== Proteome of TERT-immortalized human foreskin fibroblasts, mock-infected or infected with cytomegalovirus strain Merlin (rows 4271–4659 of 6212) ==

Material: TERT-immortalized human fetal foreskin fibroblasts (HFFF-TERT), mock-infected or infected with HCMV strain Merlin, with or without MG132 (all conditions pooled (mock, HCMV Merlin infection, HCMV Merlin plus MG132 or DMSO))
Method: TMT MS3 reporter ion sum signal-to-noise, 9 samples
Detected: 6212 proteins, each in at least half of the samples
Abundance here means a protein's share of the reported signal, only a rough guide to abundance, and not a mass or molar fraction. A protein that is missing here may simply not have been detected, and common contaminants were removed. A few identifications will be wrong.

TDG (G/T mismatch-specific thymine DNA glycosylase): 47 ppm; C1orf52 (UPF0690 protein C1orf52): 47 ppm; SH3BGRL (Adapter SH3BGRL): 47 ppm; NFIX (Nuclear factor 1 X-type): 47 ppm, found in 6 of 9; NKIRAS1 (NF-kappa-B inhibitor-interacting Ras-like protein 1): 47 ppm; GLRX5 (Glutaredoxin-related protein 5, mitochondrial): 47 ppm; UXS1 (UDP-glucuronic acid decarboxylase 1): 47 ppm; DCAF7 (DDB1- and CUL4-associated factor 7): 47 ppm; LDB3 (LIM domain-binding protein 3): 47 ppm; HERC1 (Probable E3 ubiquitin-protein ligase HERC1): 47 ppm; NT5C (5'(3')-deoxyribonucleotidase, cytosolic type): 47 ppm; SORBS1 (Sorbin and SH3 domain-containing protein 1): 47 ppm; COX7A2 (Cytochrome c oxidase subunit 7A2, mitochondrial): 46 ppm; CEP55 (Centrosomal protein of 55 kDa): 46 ppm; LPIN1 (Phosphatidate phosphatase LPIN1): 46 ppm; GPN2 (GPN-loop GTPase 2): 46 ppm; GPAT4 (Glycerol-3-phosphate acyltransferase 4): 46 ppm; FBLL1 (RNA 2'-O-methyltransferase FBLL1): 46 ppm; PRKCE (Protein kinase C epsilon type): 46 ppm; LDLRAP1 (Low density lipoprotein receptor adapter protein 1): 46 ppm; ISG20L2 (Interferon-stimulated 20 kDa exonuclease-like 2): 46 ppm; GPC6 (Glypican-6): 46 ppm; MED10 (Mediator of RNA polymerase II transcription subunit 10): 46 ppm; HLTF (Helicase-like transcription factor): 46 ppm; DHODH (Dihydroorotate dehydrogenase (quinone), mitochondrial): 46 ppm; SIRT6 (NAD-dependent protein deacylase sirtuin-6): 46 ppm; TRMT13 (tRNA:m(4)X modification enzyme TRM13 homolog): 46 ppm; TIMM10 (Mitochondrial import inner membrane translocase subunit Tim10): 46 ppm.
RUFY3 (Protein RUFY3): 46 ppm; SUMF2 (Inactive C-alpha-formylglycine-generating enzyme 2): 46 ppm; MYEF2 (Myelin expression factor 2): 46 ppm; RSBN1L (Lysine-specific demethylase RSBN1L): 46 ppm; HEATR5B (HEAT repeat-containing protein 5B): 46 ppm; CHMP2B (Charged multivesicular body protein 2b): 46 ppm; ARHGAP24 (Rho GTPase-activating protein 24): 46 ppm; TRIM22 (E3 ubiquitin-protein ligase TRIM22): 46 ppm; AKAP17A (A-kinase anchor protein 17A): 46 ppm; TTC4 (Tetratricopeptide repeat protein 4): 46 ppm; GATC (Glutamyl-tRNA(Gln) amidotransferase subunit C, mitochondrial): 46 ppm; KDM3A (Lysine-specific demethylase 3A): 46 ppm; CRIP2 (Cysteine-rich protein 2): 46 ppm; DNM1 (Dynamin-1): 46 ppm; TRNT1 (CCA tRNA nucleotidyltransferase 1, mitochondrial): 46 ppm; MTMR2 (Phosphatidylinositol-3,5-bisphosphate 3-phosphatase MTMR2): 46 ppm; TFPI2 (Tissue factor pathway inhibitor 2): 46 ppm, found in 6 of 9; ATP5F1EP2 (ATP synthase subunit epsilon-like protein, mitochondrial): 46 ppm; PCYOX1L (Prenylcysteine oxidase 1-like): 46 ppm; PPP6R1 (Serine/threonine-protein phosphatase 6 regulatory subunit 1): 46 ppm; NAXD (ATP-dependent (S)-NAD(P)H-hydrate dehydratase): 46 ppm; SCFD2 (Sec1 family domain-containing protein 2): 45 ppm; ZRANB2 (Zinc finger Ran-binding domain-containing protein 2): 45 ppm; TAMM41 (Phosphatidate cytidylyltransferase, mitochondrial): 45 ppm; DHX32 (Putative pre-mRNA-splicing factor ATP-dependent RNA helicase DHX32): 45 ppm; USP33 (Ubiquitin carboxyl-terminal hydrolase 33): 45 ppm; CLN8 (Protein CLN8): 45 ppm; OSBPL1A (Oxysterol-binding protein-related protein 1): 45 ppm.
ZFPL1 (Zinc finger protein-like 1): 45 ppm; PLCD3 (1-phosphatidylinositol 4,5-bisphosphate phosphodiesterase delta-3): 45 ppm; NEMP1 (Nuclear envelope integral membrane protein 1): 45 ppm; OSBP2 (Oxysterol-binding protein 2): 45 ppm, found in 6 of 9; POLR2I (DNA-directed RNA polymerase II subunit RPB9): 45 ppm; TRAF2 (TNF receptor-associated factor 2): 45 ppm; THUMPD3 (tRNA (guanine(6)-N(2))-methyltransferase THUMP3): 45 ppm; UL82 (Protein pp71) from Human cytomegalovirus: 45 ppm; CHMP1B (Charged multivesicular body protein 1b): 45 ppm; POLK (DNA polymerase kappa): 45 ppm; GNA11 (Guanine nucleotide-binding protein subunit alpha-11): 45 ppm; PIP5K1C (Phosphatidylinositol 4-phosphate 5-kinase type-1 gamma): 45 ppm; ATP6V0A2 (V-type proton ATPase 116 kDa subunit a 2): 45 ppm; PIP5K1A (Phosphatidylinositol 4-phosphate 5-kinase type-1 alpha): 45 ppm; TGS1 (Trimethylguanosine synthase): 45 ppm; MICALL1 (MICAL-like protein 1): 45 ppm; STK38L (Serine/threonine-protein kinase 38-like): 45 ppm; GALNT6 (Polypeptide N-acetylgalactosaminyltransferase 6): 45 ppm, found in 6 of 9; LPXN (Leupaxin): 45 ppm; SRSF10 (Serine/arginine-rich splicing factor 10): 45 ppm; DCN (Decorin): 45 ppm; AKAP11 (A-kinase anchor protein 11): 45 ppm; MPG (DNA-3-methyladenine glycosylase): 45 ppm; CINP (Cyclin-dependent kinase 2-interacting protein): 45 ppm; PDZD11 (PDZ domain-containing protein 11): 45 ppm, found in 6 of 9; WDR59 (GATOR2 complex protein WDR59): 45 ppm; EIF4ENIF1 (Eukaryotic translation initiation factor 4E transporter): 45 ppm; MFF (Mitochondrial fission factor): 45 ppm.
EPN2 (Epsin-2): 45 ppm; PLEKHO2 (Pleckstrin homology domain-containing family O member 2): 45 ppm; UNC5B (Netrin receptor UNC5B): 45 ppm; MT-CO2 (Cytochrome c oxidase subunit 2): 45 ppm; ERGIC2 (Endoplasmic reticulum-Golgi intermediate compartment protein 2): 45 ppm; GTF2H2C (General transcription factor IIH subunit 2-like protein): 44 ppm; PLEKHA5 (Pleckstrin homology domain-containing family A member 5): 44 ppm; KIRREL1 (Kin of IRRE-like protein 1): 44 ppm; INPP5K (Inositol polyphosphate 5-phosphatase K): 44 ppm; PFKFB2 (6-phosphofructo-2-kinase/fructose-2,6-bisphosphatase 2): 44 ppm; PNO1 (RNA-binding protein PNO1): 44 ppm; PAK4 (Serine/threonine-protein kinase PAK 4): 44 ppm; PSMG1 (Proteasome assembly chaperone 1): 44 ppm; ANKRD28 (Serine/threonine-protein phosphatase 6 regulatory ankyrin repeat subunit A): 44 ppm; STBD1 (Starch-binding domain-containing protein 1): 44 ppm; STK39 (STE20/SPS1-related proline-alanine-rich protein kinase): 44 ppm; RRM2 (Ribonucleoside-diphosphate reductase subunit M2): 44 ppm; OBI1 (ORC ubiquitin ligase 1): 44 ppm; SLIT2 (Slit homolog 2 protein): 44 ppm; RPUSD4 (Pseudouridylate synthase RPUSD4, mitochondrial): 44 ppm; CYB5A (Cytochrome b5): 44 ppm; RALA (Ras-related protein Ral-A): 44 ppm; TSSC4 (U5 small nuclear ribonucleoprotein TSSC4): 44 ppm, found in 6 of 9; PARP2 (Poly [ADP-ribose] polymerase 2): 44 ppm; PHF10 (PHD finger protein 10): 44 ppm; SBF1 (Myotubularin-related protein 5): 44 ppm; PINX1 (PIN2/TERF1-interacting telomerase inhibitor 1): 44 ppm; PAK1 (Serine/threonine-protein kinase PAK 1): 44 ppm.
FCGRT (IgG receptor FcRn large subunit p51): 44 ppm; SLIRP (SRA stem-loop-interacting RNA-binding protein, mitochondrial): 44 ppm; KDM5C (Lysine-specific demethylase 5C): 44 ppm; CCDC134 (Coiled-coil domain-containing protein 134): 44 ppm; FEM1B (Protein fem-1 homolog B): 44 ppm, found in 6 of 9; RWDD4 (RWD domain-containing protein 4): 44 ppm, found in 6 of 9; CORO1A (Coronin-1A): 44 ppm; WDR18 (WD repeat-containing protein 18): 44 ppm; RBM3 (RNA-binding protein 3): 44 ppm; PIGK (GPI-anchor transamidase): 44 ppm; DDI2 (Protein DDI1 homolog 2): 44 ppm; ZCCHC3 (Zinc finger CCHC domain-containing protein 3): 44 ppm; DUSP3 (Dual specificity protein phosphatase 3): 44 ppm; C1GALT1 (Glycoprotein-N-acetylgalactosamine 3-beta-galactosyltransferase 1): 43 ppm; SLC17A5 (Sialin): 43 ppm; PKN1 (Serine/threonine-protein kinase N1): 43 ppm; KDM4A (Lysine-specific demethylase 4A): 43 ppm; ELF1 (ETS-related transcription factor Elf-1): 43 ppm; NFIL3 (Nuclear factor interleukin-3-regulated protein): 43 ppm; ADGRA2 (Adhesion G protein-coupled receptor A2): 43 ppm; SCRN3 (Secernin-3): 43 ppm, found in 6 of 9; TARBP2 (RISC-loading complex subunit TARBP2): 43 ppm; CNOT9 (CCR4-NOT transcription complex subunit 9): 43 ppm; SLC35E1 (Solute carrier family 35 member E1): 43 ppm; ATE1 (Arginyl-tRNA--protein transferase 1): 43 ppm; MCAT (Malonyl-CoA-acyl carrier protein transacylase, mitochondrial): 43 ppm; AUH (Methylglutaconyl-CoA hydratase, mitochondrial): 43 ppm; LSM6 (U6 snRNA-associated Sm-like protein LSm6): 43 ppm.
PLEKHM2 (Pleckstrin homology domain-containing family M member 2): 43 ppm; DUSP11 (RNA/RNP complex-1-interacting phosphatase): 43 ppm; CBFB (Core-binding factor subunit beta): 43 ppm; N4BP1 (NEDD4-binding protein 1): 43 ppm; PEX1 (Peroxisomal ATPase PEX1): 43 ppm; PLAT (Tissue-type plasminogen activator): 43 ppm; UBE2G1 (Ubiquitin-conjugating enzyme E2 G1): 43 ppm; TRM2 (Tripartite terminase subunit 2) from Human cytomegalovirus: 43 ppm; NEC1 (Nuclear egress protein 1) from Human cytomegalovirus: 43 ppm; SMAD5 (Mothers against decapentaplegic homolog 5): 43 ppm; ANK1 (Ankyrin-1): 43 ppm; SP1 (Transcription factor Sp1): 43 ppm; SLC20A2 (Sodium-dependent phosphate transporter 2): 43 ppm; NUDT16L1 (Tudor-interacting repair regulator protein): 43 ppm, found in 6 of 9; CENPE (Centromere-associated protein E): 43 ppm; KRI1 (Protein KRI1 homolog): 43 ppm; CCNH (Cyclin-H): 43 ppm; ADPRS (ADP-ribosylhydrolase ARH3): 43 ppm; CEP57 (Centrosomal protein of 57 kDa): 43 ppm; TENM3 (Teneurin-3): 43 ppm; SLIT3 (Slit homolog 3 protein): 43 ppm; RALGAPB (Ral GTPase-activating protein subunit beta): 43 ppm; CTU2 (Cytoplasmic tRNA 2-thiolation protein 2): 43 ppm; BCKDK (Branched-chain alpha-ketoacid dehydrogenase kinase): 43 ppm, found in 6 of 9; ESS2 (Splicing factor ESS-2 homolog): 43 ppm; NDRG3 (Protein NDRG3): 43 ppm; FLCN (Folliculin): 43 ppm; CHM (Rab proteins geranylgeranyltransferase component A 1): 43 ppm.
P4HTM (Transmembrane prolyl 4-hydroxylase): 43 ppm; AK6 (Adenylate kinase isoenzyme 6): 43 ppm; HDHD5 (Haloacid dehalogenase-like hydrolase domain-containing 5): 43 ppm; CCNT1 (Cyclin-T1): 43 ppm; DYNLT1 (Dynein light chain Tctex-type 1): 43 ppm; DDX55 (ATP-dependent RNA helicase DDX55): 43 ppm; MBIP (MAP3K12-binding inhibitory protein 1): 43 ppm; RMC1 (Regulator of MON1-CCZ1 complex): 43 ppm; SKIL (Ski-like protein): 43 ppm; TMEM126A (Transmembrane protein 126A): 42 ppm; UQCRH (Cytochrome b-c1 complex subunit 6, mitochondrial): 42 ppm; CTH (Cystathionine gamma-lyase): 42 ppm; ACSS1 (Acetyl-coenzyme A synthetase 2-like, mitochondrial): 42 ppm; RCOR1 (REST corepressor 1): 42 ppm; FPGT (Fucose-1-phosphate guanylyltransferase): 42 ppm, found in 6 of 9; SLC44A1 (Choline transporter-like protein 1): 42 ppm; CLEC16A (Protein CLEC16A): 42 ppm; MRPS10 (Small ribosomal subunit protein uS10m): 42 ppm; THG1L (Probable tRNA(His) guanylyltransferase): 42 ppm; TBL1XR1 (F-box-like/WD repeat-containing protein TBL1XR1): 42 ppm; FAS (Tumor necrosis factor receptor superfamily member 6): 42 ppm; PRAG1 (Inactive tyrosine-protein kinase PRAG1): 42 ppm; FOCAD (Focadhesin): 42 ppm; BCL7B (B-cell CLL/lymphoma 7 protein family member B): 42 ppm; ISCU (Iron-sulfur cluster assembly enzyme ISCU): 42 ppm; MRPL10 (Large ribosomal subunit protein uL10m): 42 ppm; PPM1F (Protein phosphatase 1F): 42 ppm; RPRD1A (Regulation of nuclear pre-mRNA domain-containing protein 1A): 42 ppm.
COPS8 (COP9 signalosome complex subunit 8): 42 ppm; PSME3IP1 (PSME3-interacting protein): 42 ppm; EPM2AIP1 (EPM2A-interacting protein 1): 42 ppm; PIP4K2A (Phosphatidylinositol 5-phosphate 4-kinase type-2 alpha): 42 ppm; ENDOG (Endonuclease G, mitochondrial): 42 ppm; TEAD3 (Transcriptional enhancer factor TEF-5): 42 ppm; HAUS4 (HAUS augmin-like complex subunit 4): 42 ppm; POLR3F (DNA-directed RNA polymerase III subunit RPC6): 42 ppm; RNASET2 (Ribonuclease T2): 42 ppm; US26 (Protein US26) from Human cytomegalovirus: 42 ppm; TAB1 (TGF-beta-activated kinase 1 and MAP3K7-binding protein 1): 42 ppm; EARS2 (Nondiscriminating glutamyl-tRNA synthetase EARS2, mitochondrial): 42 ppm; SS18 (Protein SSXT): 42 ppm; RMND5A (E3 ubiquitin-protein transferase RMND5A): 42 ppm; OASL (2'-5'-oligoadenylate synthase-like protein): 42 ppm; NDUFA7 (NADH dehydrogenase [ubiquinone] 1 alpha subcomplex subunit 7): 42 ppm; CENPQ (Centromere protein Q): 42 ppm; SMIM20 (Small integral membrane protein 20): 42 ppm; RAB29 (Ras-related protein Rab-7L1): 42 ppm; Mgu (Uroporphyrinogen-III synthase): 42 ppm; BCAR3 (Breast cancer anti-estrogen resistance protein 3): 42 ppm; SNX29 (Sorting nexin-29): 42 ppm; TRAF6 (TNF receptor-associated factor 6): 42 ppm; SNRPD1 (Small nuclear ribonucleoprotein Sm D1): 42 ppm; TTC9C (Tetratricopeptide repeat protein 9C): 42 ppm; METTL14 (N(6)-adenosine-methyltransferase non-catalytic subunit METTL14): 42 ppm; LZIC (Protein LZIC): 42 ppm; ARID4A (AT-rich interactive domain-containing protein 4A): 42 ppm.
SNRPGP15 (Putative small nuclear ribonucleoprotein G-like protein 15): 42 ppm; UBL4A (Ubiquitin-like protein 4A): 42 ppm; STX7 (Syntaxin-7): 41 ppm; STX6 (Syntaxin-6): 41 ppm; WDR74 (WD repeat-containing protein 74): 41 ppm; PCIF1 (mRNA (2'-O-methyladenosine-N(6)-)-methyltransferase): 41 ppm; MEMO1 (Protein MEMO1): 41 ppm; CPPED1 (Serine/threonine-protein phosphatase CPPED1): 41 ppm; AFG2B (ATPase family gene 2 protein homolog B): 41 ppm; CHCHD4 (Mitochondrial intermembrane space import and assembly protein 40): 41 ppm, found in 6 of 9; ERI1 (3'-5' exoribonuclease 1): 41 ppm; NKTR (NK-tumor recognition protein): 41 ppm; TEP1 (Telomerase protein component 1): 41 ppm; MTMR14 (Phosphatidylinositol-3,5-bisphosphate 3-phosphatase MTMR14): 41 ppm; SLC27A1 (Long-chain fatty acid transport protein 1): 41 ppm; UBAC2 (Ubiquitin-associated domain-containing protein 2): 41 ppm; BPGM (Bisphosphoglycerate mutase): 41 ppm; ACSF2 (Medium-chain acyl-CoA ligase ACSF2, mitochondrial): 41 ppm; ALKBH3 (Alpha-ketoglutarate-dependent dioxygenase alkB homolog 3): 41 ppm; TTN (Titin): 41 ppm; FMNL3 (Formin-like protein 3): 41 ppm; ITGB1BP1 (Integrin beta-1-binding protein 1): 41 ppm, found in 6 of 9; UL52 (Packaging protein UL32 homolog) from Human cytomegalovirus: 41 ppm; MVB12A (Multivesicular body subunit 12A): 41 ppm; TRPC4AP (Short transient receptor potential channel 4-associated protein): 41 ppm; RAB27A (Ras-related protein Rab-27A): 41 ppm; C14orf119 (Uncharacterized protein C14orf119): 41 ppm, found in 6 of 9; SMAD2 (Mothers against decapentaplegic homolog 2): 41 ppm.
MSTO1 (Protein misato homolog 1): 41 ppm; SLC39A10 (Zinc transporter ZIP10): 41 ppm; RALBP1 (RalA-binding protein 1): 41 ppm; ZFAND5 (AN1-type zinc finger protein 5): 41 ppm; IMPACT (Protein IMPACT): 41 ppm; MRPL32 (Large ribosomal subunit protein bL32m): 41 ppm; PPP1R9A (Neurabin-1): 41 ppm; TMEM9B (Transmembrane protein 9B): 41 ppm; ALKBH5 (RNA demethylase ALKBH5): 41 ppm; VAMP7 (Vesicle-associated membrane protein 7): 41 ppm; CGAS (Cyclic GMP-AMP synthase): 41 ppm; DDA1 (DET1- and DDB1-associated protein 1): 41 ppm; IP6K2 (Inositol hexakisphosphate kinase 2): 41 ppm; EIF2AK3 (Eukaryotic translation initiation factor 2-alpha kinase 3): 41 ppm; MRPL38 (Large ribosomal subunit protein mL38): 41 ppm; SCAPER (S phase cyclin A-associated protein in the endoplasmic reticulum): 41 ppm; KTI12 (Protein KTI12 homolog): 41 ppm; CTSF (Cathepsin F): 40 ppm; HMGN1 (Non-histone chromosomal protein HMG-14): 40 ppm; FRG1 (Protein FRG1): 40 ppm; PEX11B (Peroxisomal membrane protein 11B): 40 ppm; RING1 (E3 ubiquitin-protein ligase RING1): 40 ppm; F3 (Tissue factor): 40 ppm; ZNF618 (Zinc finger protein 618): 40 ppm; RABL3 (Rab-like protein 3): 40 ppm; PLD1 (Phospholipase D1): 40 ppm; RNF31 (E3 ubiquitin-protein ligase RNF31): 40 ppm; SPG7 (Mitochondrial inner membrane m-AAA protease component paraplegin): 40 ppm.
CVC2 (Capsid vertex component 2) from Human cytomegalovirus: 40 ppm; CHAF1A (Chromatin assembly factor 1 subunit A): 40 ppm; CDC42EP4 (Cdc42 effector protein 4): 40 ppm; DLC1 (Rho GTPase-activating protein 7): 40 ppm; MAP9 (Microtubule-associated protein 9): 40 ppm; DAAM2 (Disheveled-associated activator of morphogenesis 2): 40 ppm; DCK (Deoxycytidine kinase): 40 ppm; NME4 (Nucleoside diphosphate kinase, mitochondrial): 40 ppm; NCDN (Neurochondrin): 40 ppm; SMYD5 (Protein-lysine N-trimethyltransferase SMYD5): 40 ppm; ZFP91 (E3 ubiquitin-protein ligase ZFP91): 40 ppm; SAMD4B (Protein Smaug homolog 2): 40 ppm; AKT1S1 (Proline-rich AKT1 substrate 1): 40 ppm; LSM12 (Protein LSM12): 40 ppm; DPH1 (2-(3-amino-3-carboxypropyl)histidine synthase subunit 1): 40 ppm; JUN (Transcription factor Jun): 40 ppm; BORCS6 (BLOC-1-related complex subunit 6): 40 ppm; MACROD1 (ADP-ribose glycohydrolase MACROD1): 40 ppm; NPR2 (Atrial natriuretic peptide receptor 2): 40 ppm; VAT1L (Synaptic vesicle membrane protein VAT-1 homolog-like): 40 ppm; HABP4 (Intracellular hyaluronan-binding protein 4): 40 ppm; DCTN5 (Dynactin subunit 5): 40 ppm; DDX51 (ATP-dependent RNA helicase DDX51): 40 ppm; FOSL1 (Fos-related antigen 1): 40 ppm, found in 6 of 9; STEEP1 (STING ER exit protein): 40 ppm; CFAP20 (Cilia- and flagella-associated protein 20): 40 ppm; ST7 (Suppressor of tumorigenicity 7 protein): 40 ppm; ZFC3H1 (Zinc finger C3H1 domain-containing protein): 40 ppm.
DNAJC9 (DnaJ homolog subfamily C member 9): 40 ppm; CDK8 (Cyclin-dependent kinase 8): 40 ppm; PTPRF (Receptor-type tyrosine-protein phosphatase F): 40 ppm; RNF214 (RING finger protein 214): 40 ppm; GIPC1 (PDZ domain-containing protein GIPC1): 40 ppm; LSM3 (U6 snRNA-associated Sm-like protein LSm3): 40 ppm; BTBD1 (BTB/POZ domain-containing protein 1): 40 ppm; SGO2 (Shugoshin 2): 40 ppm; PRMT9 (Protein arginine N-methyltransferase 9): 40 ppm; RNF2 (E3 ubiquitin-protein ligase RING2): 39 ppm; MRPL57 (Large ribosomal subunit protein mL63): 39 ppm; PPAT (Amidophosphoribosyltransferase): 39 ppm; TINF2 (TERF1-interacting nuclear factor 2): 39 ppm; SYNC (Syncoilin): 39 ppm; ZKSCAN1 (Zinc finger protein with KRAB and SCAN domains 1): 39 ppm; CREB1 (Cyclic AMP-responsive element-binding protein 1): 39 ppm; PPHLN1 (Periphilin-1): 39 ppm; ARNT (Aryl hydrocarbon receptor nuclear translocator): 39 ppm; MORC2 (ATPase MORC2): 39 ppm; IPO13 (Importin-13): 39 ppm, found in 6 of 9; HMGN5 (High mobility group nucleosome-binding domain-containing protein 5): 39 ppm; FAM3C (Protein FAM3C): 39 ppm; SVEP1 (Sushi, von Willebrand factor type A, EGF and pentraxin domain-containing protein 1): 39 ppm; ANKRD11 (Ankyrin repeat domain-containing protein 11): 39 ppm; ARHGDIB (Rho GDP-dissociation inhibitor 2): 39 ppm; PALS1 (Protein PALS1): 39 ppm; NIPSNAP2 (Protein NipSnap homolog 2): 39 ppm; UBASH3B (Ubiquitin-associated and SH3 domain-containing protein B): 39 ppm.
RBMS1 (RNA-binding motif, single-stranded-interacting protein 1): 39 ppm; DNAAF5 (Dynein axonemal assembly factor 5): 39 ppm; UQCC2 (Ubiquinol-cytochrome c reductase complex assembly factor 2): 39 ppm; CEP170B (Centrosomal protein of 170 kDa protein B): 39 ppm; GOLPH3L (Golgi phosphoprotein 3-like): 39 ppm; GABARAPL2 (Gamma-aminobutyric acid receptor-associated protein-like 2): 39 ppm; MRM3 (rRNA methyltransferase 3, mitochondrial): 39 ppm; PHKA2 (Phosphorylase b kinase regulatory subunit alpha, liver isoform): 39 ppm; ERCC4 (DNA repair endonuclease XPF): 39 ppm; SCAF1 (Splicing factor, arginine/serine-rich 19): 39 ppm; MRPL16 (Large ribosomal subunit protein uL16m): 39 ppm; STX4 (Syntaxin-4): 39 ppm; IDH3G (Isocitrate dehydrogenase [NAD] subunit gamma, mitochondrial): 39 ppm; CEMIP (Cell migration-inducing and hyaluronan-binding protein): 39 ppm; NFATC2IP (NFATC2-interacting protein): 39 ppm; MAP4K3 (Mitogen-activated protein kinase kinase kinase kinase 3): 39 ppm; HNMT (Histamine N-methyltransferase): 39 ppm; PHF21A (PHD finger protein 21A): 39 ppm; CASP4 (Caspase-4): 39 ppm; MXRA7 (Matrix-remodeling-associated protein 7): 39 ppm; STX10 (Syntaxin-10): 39 ppm; NDUFS6 (NADH dehydrogenase [ubiquinone] iron-sulfur protein 6, mitochondrial): 38 ppm; MED9 (Mediator of RNA polymerase II transcription subunit 9): 38 ppm; RCC1L (RCC1-like G exchanging factor-like protein): 38 ppm; CERS2 (Ceramide synthase 2): 38 ppm; YIF1A (Protein YIF1A): 38 ppm, found in 6 of 9; DCP1A (mRNA-decapping enzyme 1A): 38 ppm; KCTD9 (BTB/POZ domain-containing protein KCTD9): 38 ppm.
RPF1 (Ribosome production factor 1): 38 ppm; ZMYND11 (Zinc finger MYND domain-containing protein 11): 38 ppm; TRHDE (Thyrotropin-releasing hormone-degrading ectoenzyme): 38 ppm; CXCL12 (Stromal cell-derived factor 1): 38 ppm; FRMD8 (FERM domain-containing protein 8): 38 ppm; USF2 (Upstream stimulatory factor 2): 38 ppm; UBL5 (Ubiquitin-like protein 5): 38 ppm; RL11 (Membrane glycoprotein RL11) from Human cytomegalovirus: 38 ppm; NSUN5 (28S rRNA (cytosine-C(5))-methyltransferase): 38 ppm; EDEM1 (ER degradation-enhancing alpha-mannosidase-like protein 1): 38 ppm; WDR77 (Methylosome protein WDR77): 38 ppm; GNAI3 (Guanine nucleotide-binding protein G(i) subunit alpha-3): 38 ppm; SLC30A5 (Proton-coupled zinc antiporter SLC30A5): 38 ppm, found in 6 of 9; SLC25A22 (Mitochondrial glutamate carrier 1): 38 ppm; CBX8 (Chromobox protein homolog 8): 38 ppm; BAP1 (Ubiquitin carboxyl-terminal hydrolase BAP1): 38 ppm; GPSM2 (G-protein-signaling modulator 2): 38 ppm; ZDHHC5 (Palmitoyltransferase ZDHHC5): 38 ppm; RICTOR (Rapamycin-insensitive companion of mTOR): 38 ppm; ASPSCR1 (Tether containing UBX domain for GLUT4): 38 ppm; ARMCX2 (Armadillo repeat-containing X-linked protein 2): 38 ppm; ACP6 (Lysophosphatidic acid phosphatase type 6): 38 ppm, found in 6 of 9; UBA5 (Ubiquitin-like modifier-activating enzyme 5): 38 ppm; RUFY2 (RUN and FYVE domain-containing protein 2): 38 ppm; EXOSC4 (Exosome complex component RRP41): 38 ppm.